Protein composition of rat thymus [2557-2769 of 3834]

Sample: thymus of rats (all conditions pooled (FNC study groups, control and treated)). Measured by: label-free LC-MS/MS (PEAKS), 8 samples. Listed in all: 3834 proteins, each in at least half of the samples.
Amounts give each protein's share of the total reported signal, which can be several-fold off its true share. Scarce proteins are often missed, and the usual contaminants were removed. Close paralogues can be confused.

rank	gene	description	amount (ppm)
2557	Plekho2	Pleckstrin homology domain-containing O2	18
2558	Naa40	N-alpha-acetyltransferase 40	18
2559	Bud23	BUD23 rRNA methyltransferase and ribosome maturation factor	18
2560	Limd1	LIM domain-containing protein 1	18
2561	Bop1	Ribosome biogenesis protein BOP1	18
2562	Gtf3c5	General transcription factor IIIC subunit 5	18
2563	Efl1	Elongation factor-like GTPase 1	18
2564	Ogfr	Ogfr protein	18
2565	Smarcad1	SWI/SNF-related matrix-associated actin-dependent regulator of chromatin subfamily A containing DEAD/H box 1	18
2566	Nol9	Nucleolar protein 9	18
2567	Ttc9c	Tetratricopeptide repeat protein 9C	18
2568	Eea1	Early endosome antigen 1	18
2569	Cisd2	CDGSH iron sulfur domain 2	18
2570	Sars2	Seryl-tRNA synthetase	18
2571	Srsf9	Serine/arginine-rich splicing factor 9	18
2572	Gosr2	Golgi SNAP receptor complex member 2	18
2573	Arl6ip5	PRA1 family protein 3	18
2574	Exoc4	Exocyst complex component Sec8	18
2575	Ikbkg	NF-kappa-B essential modulator	18
2576	Vps45	Vacuolar protein sorting-associated protein 45	18
2577	Ppig	Peptidyl-prolyl cis-trans isomerase G	18
2578	Arl1	ADP-ribosylation factor-like protein 1	18
2579	Atad2	ATPase family AAA domain-containing 2	18
2580	Alkbh5	RNA demethylase ALKBH5	18
2581	Armt1	Damage-control phosphatase ARMT1	18
2582	Prkab1	5'-AMP-activated protein kinase subunit beta-1	17
2583	ifitm3	Interferon-induced transmembrane protein 3	17
2584	LOC100910979	Interferon-inducible GTPase 1-like	17
2585	Gsta6	Glutathione S-transferase A6	17
2586	Dag1	Alpha-dystroglycan	17
2587	Naa25	N-alpha-acetyltransferase 25, NatB auxiliary subunit	17
2588	Actr10	ARP10 actin-related protein 10 homolog (S. cerevisiae)	17
2589	Cdk7	Cyclin-dependent kinase 7	17
2590	Ndufc2	NADH dehydrogenase [ubiquinone] 1 subunit C2	17
2591	Hmg20a	High mobility group 20A	17
2592	Slc44a2	Choline transporter-like protein 2	17
2593	Mthfs	5-formyltetrahydrofolate cyclo-ligase	17
2594	Dhrs4	Dehydrogenase/reductase SDR family member 4	17
2595	Pef1	Peflin	17
2596	Pak1ip1	PAK1-interacting protein 1	17
2597	Cd38	ADP-ribosyl cyclase/cyclic ADP-ribose hydrolase 1	17
2598	Tmem263	RGD1563325 protein	17
2599	Aldh1b1	Aldehyde dehydrogenase X mitochondrial	17
2600	Pabpn1	Poly(A) binding protein nuclear 1 isoform CRA_a	17
2601	Ubr7	Similar to chromosome 14 open reading frame 130	17
2602	Pan3	PAN2-PAN3 deadenylation complex subunit PAN3	17
2603	Ubr5	E3 ubiquitin-protein ligase UBR5	17
2604	Rab6a	Ras-related protein Rab-6A	17
2605	Rad18	RING-type E3 ubiquitin transferase RAD18	17
2606	Rsu1	Ras suppressor protein 1	17
2607	Magt1	Dolichyl-diphosphooligosaccharide--protein glycosyltransferase subunit MAGT1	17
2608	Sp3	Sp3 transcription factor	17
2609	Ythdf3	YTH N(6)-methyladenosine RNA-binding protein 3	17
2610	Mark2	Serine/threonine-protein kinase MARK2	17
2611	Nudt16l1	Nudix hydrolase 16-like 1	17
2612	Serpinf2	Serpin family F member 2	17
2613	Chm	Rab proteins geranylgeranyltransferase component A	17
2614	Pgam5	Serine/threonine-protein phosphatase PGAM5, mitochondrial	17
2615	Zbed5	Zinc finger BED-type containing 5	17
2616	Ppp4r3b	Protein phosphatase 4 regulatory subunit 3B	17
2617	Impdh1	Inosine-5'-monophosphate dehydrogenase 1	17
2618	Arpp21	cAMP-regulated phosphoprotein 21	17
2619	Mau2	Cohesin loading complex subunit SCC4 homolog	17
2620	Nop10	Nucleolar protein 10	17
2621	Ptrhd1	Aminoacyl-tRNA hydrolase	17
2622	Sugp1	SURP and G-patch domain-containing protein 1	17
2623	Thumpd3	Similar to THUMP domain containing 3 (Predicted) isoform CRA_a	17
2624	Gnpda2	Glucosamine-6-phosphate isomerase	17
2625	Armc8	Armadillo repeat-containing protein 8	17
2626	Slc4a1ap	Solute carrier family 4 member 1 adaptor protein	17
2627	Chaf1a	Chromatin assembly factor 1 subunit A	17
2628	Kyat3	Kynurenine--oxoglutarate transaminase 3	17
2629	Gtf3c1	General transcription factor 3C polypeptide 1	17
2630	Sec63	SEC63 homolog protein translocation regulator	17
2631	Tia1	RCG56007 isoform CRA_c	17
2632	Cluh	Clustered mitochondria protein homolog	17
2633	Mdc1	Mediator of DNA damage checkpoint protein 1	17
2634	Edc3	Enhancer of mRNA-decapping protein 3	16
2635	Sephs2	Selenide water dikinase	16
2636	Strn4	Striatin 4	16
2637	Brix1	Ribosome biogenesis protein BRX1 homolog	16
2638	Zmym3	Zinc finger MYM-type-containing 3	16
2639	Pnpt1	Polynucleotide phosphorylase 1	16
2640	Rbm5	RNA-binding protein 5	16
2641	Trappc4	Trafficking protein particle complex subunit 4	16
2642	Oxa1l	OXA1L mitochondrial inner membrane protein	16
2643	Cep43	Centrosomal protein 43	16
2644	F1LZH0	Ig-like domain-containing protein	16
2645	Akap13	A-kinase anchor protein 13	16
2646	Itpr2	Inositol 1 4 5-trisphosphate receptor	16
2647	Thap11	THAP domain containing 11 (Predicted)	16
2648	Ranbp10	RAN-binding protein 10	16
2649	Ampd2	AMP deaminase 2	16
2650	Ncapd3	Condensin-2 complex subunit D3	16
2651	Gtf2f1	General transcription factor IIF subunit 1	16
2652	Arih2	RBR-type E3 ubiquitin transferase	16
2653	Slc44a1	Choline transporter-like protein 1	16
2654	Dnajb4	DnaJ (Hsp40) homolog subfamily B member 4	16
2655	Snap23	Synaptosomal-associated protein 23	16
2656	Upp1	Uridine phosphorylase	16
2657	Rnaset2	Ribonuclease T2	16
2658	Cul4a	Cullin 4A	16
2659	Wdr74	RCG47471 isoform CRA_a	16
2660	Rfc1	Replication factor C subunit 1	16
2661	Gpx3	Glutathione peroxidase	16
2662	M0RC23	Ig-like domain-containing protein	16
2663	Irf2bp2	Interferon regulatory factor 2-binding protein 2	16
2664	Mios	Meiosis regulator for oocyte development	16
2665	Pcyox1l	Pcyox1l protein	16
2666	Ankmy2	Ankyrin repeat and MYND domain-containing 2	16
2667	Rnf213	Ring finger protein 213	16
2668	Hspg2	Heparan sulfate proteoglycan 2	16
2669	Pou2f1	POU domain protein	16
2670	Grhpr	Glyoxylate and hydroxypyruvate reductase	16
2671	Ythdc1	YTH domain-containing protein 1	16
2672	Epn1	Epsin-1	16
2673	Chd8	Chromodomain-helicase-DNA-binding protein 8	16
2674	Abat	4-aminobutyrate aminotransferase, mitochondrial	16
2675	Kpna1	Importin subunit alpha-5	16
2676	Galnt2	Polypeptide N-acetylgalactosaminyltransferase	16
2677	Vps4a	Vesicle-fusing ATPase	16
2678	Rps6ka1	Ribosomal protein S6 kinase	16
2679	Txnrd2	Thioredoxin-disulfide reductase	16
2680	Pf4	Platelet factor 4	16
2681	Pus7	Pseudouridine synthase 7	16
2682	Mrps22	Mitochondrial ribosomal protein S22	16
2683	RGD1311345	Queuosine salvage protein	16
2684	Ppp1r2	Protein phosphatase inhibitor 2	16
2685	Ociad1	OCIA domain-containing protein 1	16
2686	Myh10	Myosin heavy polypeptide 10 non-muscle isoform CRA_b	16
2687	Zfp330	Nucleolar autoantigen 36	16
2688	Ifi30	Gamma-interferon-inducible lysosomal thiol reductase	16
2689	Kdelr1	ER lumen protein-retaining receptor 1	16
2690	Taok3	Serine/threonine-protein kinase TAO3	16
2691	Sumf2	Sulfatase-modifying factor 2	15
2692	Arfgap1	ADP-ribosylation factor GTPase-activating protein 1	15
2693	Sec62	Translocation protein SEC62	15
2694	LOC134480898	Glyceraldehyde-3-phosphate dehydrogenase	15
2695	Ndufs5	Complex I-15 kDa	15
2696	Slc27a3	Solute carrier family 27 (Fatty acid transporter) member 3 (Predicted)	15
2697	Nsd2	Nuclear receptor-binding SET domain protein 2	15
2698	Wdr3	WD repeat domain 3	15
2699	Txlna	Taxilin alpha	15
2700	Pafah1b2	Platelet-activating factor acetylhydrolase IB subunit alpha2	15
2701	Pdxp	Pdxp protein	15
2702	Ncbp3	Nuclear cap-binding protein subunit 3	15
2703	Chd1	DNA helicase	15
2704	Wac	WW domain-containing adaptor with coiled-coil	15
2705	Naxd	ATP-dependent (S)-NAD(P)H-hydrate dehydratase	15
2706	Ehd4	EH-domain-containing 4	15
2707	Aldh7a1	Alpha-aminoadipic semialdehyde dehydrogenase	15
2708	Tram1	Translocating chain-associated membrane protein 1	15
2709	Tfip11	Tuftelin-interacting protein 11	15
2710	Rbck1	RanBP-type and C3HC4-type zinc finger-containing protein 1	15
2711	Tbk1	Similar to TANK-binding kinase 1	15
2712	Skiv2l	Superkiller viralicidic activity 2-like (S. cerevisiae)	15
2713	Prkcd	Protein kinase C delta type	15
2714	Ero1a	ERO1-like protein alpha	15
2715	Arhgap27	Rho GTPase-activating protein 27	15
2716	Vps25	Vacuolar protein-sorting-associated protein 25	15
2717	Tmem209	Transmembrane protein 209	15
2718	Prpf39	Pre-mRNA-processing factor 39	15
2719	Rnf113a2	Ring finger protein 113A2	15
2720	Enah	ENAH actin regulator	15
2721	Snx27	Sorting nexin family member 27 isoform CRA_b	15
2722	Rnf40	E3 ubiquitin-protein ligase BRE1B	15
2723	Chp1	Calcineurin B homologous protein 1	15
2724	Chid1	Chitinase domain-containing protein 1	15
2725	Trim25	Tripartite motif-containing 25	15
2726	Ddah1	N(G),N(G)-dimethylarginine dimethylaminohydrolase 1	15
2727	Hypk	Huntingtin-interacting protein K	15
2728	Zw10	Centromere/kinetochore protein zw10 homolog	15
2729	Rb1	Retinoblastoma-associated protein	15
2730	Get4	Guided entry of tail-anchored proteins factor 4	15
2731	Srxn1	Sulfiredoxin	15
2732	Pgghg	Protein-glucosylgalactosylhydroxylysine glucosidase	15
2733	Tbc1d10b	TBC1 domain family member 10b	15
2734	Traf6	TNF receptor-associated factor 6	15
2735	S100a16	S100 calcium binding protein A16 (Predicted) isoform CRA_a	15
2736	Gnb4	Guanine nucleotide-binding protein subunit beta-4	15
2737	Pltp	Phospholipid transfer protein	15
2738	Gata3	GATA-binding factor 3	15
2739	Ptpn18	Protein tyrosine phosphatase non-receptor type 18	15
2740	Hikeshi	Protein Hikeshi	14
2741	LOC691143	Similar to Serum amyloid A-3 protein precursor	14
2742	Prex1	Phosphatidylinositol-3 4 5-trisphosphate-dependent Rac exchange factor 1	14
2743	Setd7	Histone-lysine N-methyltransferase SETD7	14
2744	Sytl1	Synaptotagmin-like 1	14
2745	Rras	Ras-related protein R-Ras	14
2746	Lin7c	Protein lin-7 homolog C	14
2747	Sumo3	Small ubiquitin-related modifier 3	14
2748	Heatr5b	HEAT repeat-containing 5B	14
2749	Serpinb6b	Serine (or cysteine) peptidase inhibitor, clade B, member 6b	14
2750	Eif1ax	Eukaryotic translation initiation factor 4C	14
2751	M0RAB8	Ig-like domain-containing protein	14
2752	Alad	Delta-aminolevulinic acid dehydratase	14
2753	Nsmce2	E3 SUMO-protein ligase NSE2	14
2754	Dnph1	5-hydroxymethyl-dUMP N-hydrolase	14
2755	Ngp	Neutrophilic granule protein	14
2756	Dync1li2	Cytoplasmic dynein 1 light intermediate chain 2	14
2757	Morc3	MORC family CW-type zinc finger 3	14
2758	Wipi2	WD repeat domain phosphoinositide-interacting protein 2	14
2759	Mecp2	Methyl-CpG-binding protein 2	14
2760	Taf5	TAF5 RNA polymerase II TATA box binding protein (TBP)-associated factor (Predicted)	14
2761	Mnat1	CDK-activating kinase assembly factor MAT1	14
2762	Ncln	Nicalin	14
2763	Xpo5	Exportin 5	14
2764	Hnrnpc	Heterogeneous nuclear ribonucleoprotein C	14
2765	Sell	L-selectin	14
2766	Rabl6	RAB member RAS oncogene family-like 6	14
2767	Polb	DNA polymerase beta	14
2768	Gins3	DNA replication complex GINS protein PSF3	14
2769	Ybx2	Y box-binding protein 2	14